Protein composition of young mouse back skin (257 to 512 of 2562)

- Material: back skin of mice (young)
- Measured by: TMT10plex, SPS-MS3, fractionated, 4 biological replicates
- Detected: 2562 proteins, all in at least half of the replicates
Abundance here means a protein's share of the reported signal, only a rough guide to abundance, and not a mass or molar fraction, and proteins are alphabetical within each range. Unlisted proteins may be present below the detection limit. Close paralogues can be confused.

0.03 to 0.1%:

| Gene name | Name |
| --- | --- |
| Abi3bp | ABI family member 3 binding protein |
| Acadl | Long-chain specific acyl-CoA dehydrogenase, mitochondrial |
| Acat1 | Acetyl-CoA acetyltransferase, mitochondrial |
| Ace | Angiotensin-converting enzyme |
| Aco1 | Cytoplasmic aconitate hydratase |
| Acox3 | Peroxisomal acyl-coenzyme A oxidase 3 |
| Acsl5 | Long-chain-fatty-acid--CoA ligase 5 |
| Actn2 | Alpha-actinin-2 |
| Actr3 | Actin-related protein 3 |
| Adh7 | All-trans-retinol dehydrogenase [NAD(+)] ADH7 |
| Adk | Adenosine kinase |
| Ahcy | Adenosylhomocysteinase |
| Akap12 | A-kinase anchor protein 12 |
| Aldh2 | aldehyde dehydrogenase (NAD(+)) |
| Anpep | Aminopeptidase N |
| Anxa11 | Annexin A11 |
| Anxa4 | Annexin A4 |
| Anxa7 | Annexin A7 |
| Ap2m1 | AP-2 complex subunit mu |
| Apoh | Beta-2-glycoprotein 1 |
| Arpc1b | Actin-related protein 2/3 complex subunit 1B |
| Arpc2 | Actin-related protein 2/3 complex subunit 2 |
| Asph | Aspartyl/asparaginyl beta-hydroxylase |
| Atic | Bifunctional purine biosynthesis protein ATIC |
| Atp2a1 | Sarcoplasmic/endoplasmic reticulum calcium ATPase 1 |
| Atp2a2 | Sarcoplasmic/endoplasmic reticulum calcium ATPase 2 |
| Atp5c1 | ATP synthase subunit gamma |
| Atp5pb | ATP synthase peripheral stalk subunit b, mitochondrial |
| Atp5pd | ATP synthase peripheral stalk subunit d, mitochondrial |
| Atp5po | ATP synthase peripheral stalk subunit OSCP, mitochondrial |
| Atp6v1a | V-type proton ATPase catalytic subunit A |
| Atp6v1b2 | V-type proton ATPase subunit B, brain isoform |
| C4b | Complement C4-B |
| Calm3/Calm2/Calm1 | Calmodulin-3 |
| Calml3 | Calmodulin-like protein 3 |
| Cap1 | Adenylyl cyclase-associated protein 1 |
| Capg | Macrophage-capping protein |
| Capn1 | Calpain-1 catalytic subunit |
| Capzb | F-actin-capping protein subunit beta |
| Cav1 | Caveolin-1 |
| Cavin1 | Caveolae-associated protein 1 |
| Cavin3 | Caveolae-associated protein 3 |
| Cbr1 | Carbonyl reductase [NADPH] 1 |
| Cct2 | T-complex protein 1 subunit beta |
| Cct3 | T-complex protein 1 subunit gamma |
| Cct5 | T-complex protein 1 subunit epsilon |
| Cct6a | T-complex protein 1 subunit zeta |
| Cct7 | T-complex protein 1 subunit eta |
| Cd36 | Platelet glycoprotein 4 |
| Cdc42 | Cell division control protein 42 homolog |
| Cdsn | Corneodesmosin |
| Ces1d | Carboxylesterase 1D |
| Ckb | Creatine kinase B-type |
| Ckmt1 | Creatine kinase U-type, mitochondrial |
| Clca3a1 | Calcium-activated chloride channel regulator 3A-1 |
| Clec3b | Tetranectin |
| Clic1 | Chloride intracellular channel protein 1 |
| Cma1 | Chymase |
| Cndp2 | Cytosolic non-specific dipeptidase |
| Col14a1 | Collagen alpha-1(XIV) chain |
| Col4a2 | Collagen alpha-2(IV) chain |
| Col6a6 | Collagen alpha-6(VI) chain |
| Copa | Coatomer subunit alpha |
| Copb2 | Coatomer subunit beta' |
| Coro1c | Coronin-1C |
| Cp | Ceruloplasmin |
| Cs | Citrate synthase, mitochondrial |
| Ctnna1 | Catenin alpha-1 |
| Ctsb | Cathepsin B |
| Cyb5a | Cytochrome b5 |
| Cyb5r3 | NADH-cytochrome b5 reductase 3 |
| Dbi | Acyl-CoA-binding protein |
| Ddx1 | ATP-dependent RNA helicase DDX1 |
| Ddx3x/D1Pas1 | ATP-dependent RNA helicase DDX3X |
| Dnase1l3 | Deoxyribonuclease gamma |
| Dst | Dystonin |
| Ecm2 | Extracellular matrix protein 2 |
| Eef1d | Elongation factor 1-delta |
| Eif4a1 | Eukaryotic initiation factor 4A-I |
| Eno3 | Beta-enolase |
| Ephx1 | Epoxide hydrolase 1 |
| Esd | S-formylglutathione hydrolase |
| Etfa | Electron transfer flavoprotein subunit alpha, mitochondrial |
| Evpl | Envoplakin |
| F2 | Prothrombin |
| Fabp5 | Fatty acid-binding protein 5 |
| Fdps | Farnesyl pyrophosphate synthase |
| Fh | Fumarate hydratase, mitochondrial |
| Flg | Filaggrin |
| Flg2 | Filaggrin-2 |
| Flnc | Filamin-C |
| G6pdx | Glucose-6-phosphate 1-dehydrogenase X |
| Gnb2 | Guanine nucleotide-binding protein G(I)/G(S)/G(T) subunit beta-2 |
| Got2 | Aspartate aminotransferase, mitochondrial |
| Gpx1 | Glutathione peroxidase 1 |
| Gstp1/Gstp2 | Glutathione S-transferase P 1 |
| H1-0 | Histone H1.0 |
| H1-2/H1-3/H1-6 | Histone H1.2 |
| H2az2/H2az1 | Histone H2A.V |
| Hadh | Hydroxyacyl-coenzyme A dehydrogenase, mitochondrial |
| Hal | Histidine ammonia-lyase |
| Hdlbp | Vigilin |
| Hk1 | Hexokinase-1 |
| Hnrnpa0 | Heterogeneous nuclear ribonucleoprotein A0 |
| Hnrnpa1 | Heterogeneous nuclear ribonucleoprotein A1 |
| Hnrnpa3 | Heterogeneous nuclear ribonucleoprotein A3 |
| Hnrnpab | Heterogeneous nuclear ribonucleoprotein A/B |
| Hnrnpd | Heterogeneous nuclear ribonucleoprotein D0 |
| Hnrnpk | Heterogeneous nuclear ribonucleoprotein K |
| Hnrnpl | Heterogeneous nuclear ribonucleoprotein L |
| Hnrnpm | Heterogeneous nuclear ribonucleoprotein M |
| Hnrnpul2 | Heterogeneous nuclear ribonucleoprotein U-like protein 2 |
| Hsp90aa1 | Heat shock protein HSP 90-alpha |
| Hspa4 | Heat shock 70 kDa protein 4 |
| Hspa9 | Stress-70 protein, mitochondrial |
| Ide | Insulin-degrading enzyme |
| Ighg1 | Ig gamma-1 chain C region secreted form |
| Ighm | Immunoglobulin heavy constant mu |
| Itih2 | Inter-alpha-trypsin inhibitor heavy chain H2 |
| Katnal2 | Katanin p60 ATPase-containing subunit A-like 2 |
| Khdrbs1 | KH domain-containing, RNA-binding, signal transduction-associated protein 1 |
| Kif5b | Kinesin-1 heavy chain |
| Krt35 | Keratin, type I cuticular Ha5 |
| Krt80 | Keratin, type II cytoskeletal 80 |
| Krtap6-5 | Keratin-associated protein 6-5 |
| Lama2 | Laminin subunit alpha-2 |
| Lama5 | Laminin subunit alpha-5 |
| Lamb1 | Laminin subunit beta-1 |
| Lamc2 | Laminin subunit gamma-2 |
| Lap3 | Cytosol aminopeptidase |
| Ldhb | L-lactate dehydrogenase B chain |
| Lman1 | Protein ERGIC-53 |
| Lmnb2 | Lamin-B2 |
| Lrp1 | Prolow-density lipoprotein receptor-related protein 1 |
| Lrrc15 | Leucine-rich repeat-containing protein 15 |
| Map4 | Microtubule-associated protein 4 |
| Mapre1 | Microtubule-associated protein RP/EB family member 1 |
| Mdh2 | Malate dehydrogenase, mitochondrial |
| Mif | Macrophage migration inhibitory factor |
| Mpz | Myelin protein P0 |
| Mtarc2 | Mitochondrial amidoxime reducing component 2 |
| Mthfd1 | C-1-tetrahydrofolate synthase, cytoplasmic |
| Mvp | Major vault protein |
| Myh2 | Myosin-2 |
| Mylk | Myosin light chain kinase, smooth muscle |
| Myo1c | Unconventional myosin-Ic |
| Myof | Myoferlin |
| Nap1l1 | Nucleosome assembly protein 1-like 1 |
| Neb | Nebulin |
| Niban2 | Protein Niban 2 |
| Nid1 | Nidogen-1 |
| Numa1 | Nuclear mitotic apparatus protein 1 |
| Ogdh | 2-oxoglutarate dehydrogenase complex component E1 |
| Pa2g4 | Proliferation-associated protein 2G4 |
| Pc | Pyruvate carboxylase, mitochondrial |
| Pcbp1 | Poly(rC)-binding protein 1 |
| Pcolce | Procollagen C-endopeptidase enhancer 1 |
| Pdcd6ip | Programmed cell death 6-interacting protein |
| Pdia6 | Protein disulfide-isomerase A6 |
| Pebp1 | Phosphatidylethanolamine-binding protein 1 |
| Pfn1 | Profilin-1 |
| Pgam1 | Phosphoglycerate mutase 1 |
| Pgd | 6-phosphogluconate dehydrogenase, decarboxylating |
| Phb1 | Prohibitin 1 |
| Plbd1 | Phospholipase B-like 1 |
| Plg | Plasminogen |
| Plin1 | Perilipin-1 |
| Plin4 | Perilipin-4 |
| Pls3 | Plastin-3 |
| Podn | Podocan |
| Pof1b | Protein POF1B |
| Ppp2r1a | Serine/threonine-protein phosphatase 2A 65 kDa regulatory subunit A alpha isoform |
| Prdx2 | Peroxiredoxin-2 |
| Psap | Prosaposin |
| Psma1 | Proteasome subunit alpha type-1 |
| Psma5 | Proteasome subunit alpha type-5 |
| Psma6 | Proteasome subunit alpha type-6 |
| Psmc3 | 26S proteasome regulatory subunit 6A |
| Psmc5 | 26S proteasome regulatory subunit 8 |
| Psmd11 | 26S proteasome non-ATPase regulatory subunit 11 |
| Pygb | Glycogen phosphorylase, brain form |
| Rab14 | Ras-related protein Rab-14 |
| Rab1a | Ras-related protein Rab-1A |
| Rab7a | Ras-related protein Rab-7a |
| Rack1 | Small ribosomal subunit protein RACK1 |
| Ran/Rasl2-9 | GTP-binding nuclear protein Ran |
| Rap1b | Ras-related protein Rap-1b |
| Rcn3 | Reticulocalbin-3 |
| Rhoa | Transforming protein RhoA |
| Rnase2b | Ribonuclease 2B |
| Rpl13a | Large ribosomal subunit protein uL13 |
| Rpl17 | Large ribosomal subunit protein uL22 |
| Rpl23 | Large ribosomal subunit protein uL14 |
| Rpl23a | Large ribosomal subunit protein uL23 |
| Rpl26 | Large ribosomal subunit protein uL24 |
| Rpl3 | Large ribosomal subunit protein uL3 |
| Rpl32 | Large ribosomal subunit protein eL32 |
| Rpl4 | Large ribosomal subunit protein uL4 |
| Rpl5 | Large ribosomal subunit protein uL18 |
| Rpl6 | Large ribosomal subunit protein eL6 |
| Rpl7 | Large ribosomal subunit protein uL30 |
| Rpl9 | Large ribosomal subunit protein uL6 |
| Rplp0 | Large ribosomal subunit protein uL10 |
| Rplp2 | Large ribosomal subunit protein P2 |
| Rps10 | Small ribosomal subunit protein eS10 |
| Rps11 | Small ribosomal subunit protein uS17 |
| Rps12 | Small ribosomal subunit protein eS12 |
| Rps13 | Small ribosomal subunit protein uS15 |
| Rps15 | Small ribosomal subunit protein uS19 |
| Rps15a | Small ribosomal subunit protein uS8 |
| Rps17 | Small ribosomal subunit protein eS17 |
| Rps20 | Small ribosomal subunit protein uS10 |
| Rps4x | Small ribosomal subunit protein eS4 |
| Rps5 | Small ribosomal subunit protein uS7 |
| Rps9 | Small ribosomal subunit protein uS4 |
| Rrbp1 | Ribosome-binding protein 1 |
| Rtcb | RNA-splicing ligase RtcB homolog |
| S100a10 | Protein S100-A10 |
| S100a4 | Protein S100-A4 |
| Samhd1 | Deoxynucleoside triphosphate triphosphohydrolase SAMHD1 |
| Scin | Scinderin |
| Sdha | Succinate dehydrogenase [ubiquinone] flavoprotein subunit, mitochondrial |
| Sec31a | Protein transport protein Sec31A |
| Selenbp1/Selenbp2 | Methanethiol oxidase |
| Septin9 | Septin-9 |
| Serpina1e | Alpha-1-antitrypsin 1-5 |
| Serpinb2 | Plasminogen activator inhibitor 2, macrophage |
| Serpinb6d | OTTMUSG00000000712 protein |
| Sfxn3 | Sideroflexin-3 |
| Snd1 | Staphylococcal nuclease domain-containing protein 1 |
| Snx2 | Sorting nexin-2 |
| Srsf1 | Serine/arginine-rich splicing factor 1 |
| Ssb | Lupus La protein homolog |
| St13 | Hsc70-interacting protein |
| Susd2 | Sushi domain-containing protein 2 |
| Taldo1 | Transaldolase |
| Tcp1 | T-complex protein 1 subunit alpha |
| Thy1 | Thy-1 membrane glycoprotein |
| Tmed10 | Transmembrane emp24 domain-containing protein 10 |
| Tmem43 | Transmembrane protein 43 |
| Tmod3 | Tropomodulin-3 |
| Tnnt3 | Troponin T, fast skeletal muscle |
| Top2b | DNA topoisomerase 2-beta |
| Tpm1 | Tropomyosin 1, alpha |
| Tpm4 | Tropomyosin alpha-4 chain |
| Trim28 | Transcription intermediary factor 1-beta |
| Tubb2a | Tubulin beta-2A chain |
| Ube2n | Ubiquitin-conjugating enzyme E2 N |
| Uqcrc1 | Cytochrome b-c1 complex subunit 1, mitochondrial |
| Uqcrc2 | Cytochrome b-c1 complex subunit 2, mitochondrial |
| Utrn | Utrophin |
| Vat1 | Synaptic vesicle membrane protein VAT-1 homolog |
| Vwa5a | von Willebrand factor A domain-containing protein 5A |
| Wdr1 | WD repeat-containing protein 1 |
| Xdh | Xanthine dehydrogenase/oxidase |
| Ywhag | 14-3-3 protein gamma |